**Adenosylhomocysteinase (FGFR2-AHCYL1), Homo sapiens**

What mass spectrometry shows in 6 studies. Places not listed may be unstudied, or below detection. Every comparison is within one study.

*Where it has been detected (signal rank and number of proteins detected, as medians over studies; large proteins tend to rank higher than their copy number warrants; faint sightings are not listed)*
  coronary artery smooth muscle cells; #440 of 3400 (1 study)
  gingival fibroblasts (Homo sapiens with Human alphaherpesvirus 1); #1300 of 5200 (1 study)
  breast; #1600 of 7300 (1 study)
  liver microtissues; #790 of 1300 (1 study)

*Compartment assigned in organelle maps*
  plasma membrane; HEK293 cells

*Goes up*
  25 µM mitragynine (24 h) vs DMSO vehicle [human HT-29 colorectal adenocarcinoma cells]: 2.2-fold (n=5)
  50 µM mitragynine (24 h) vs DMSO vehicle [human HT-29 colorectal adenocarcinoma cells]: 2.7-fold (n=5)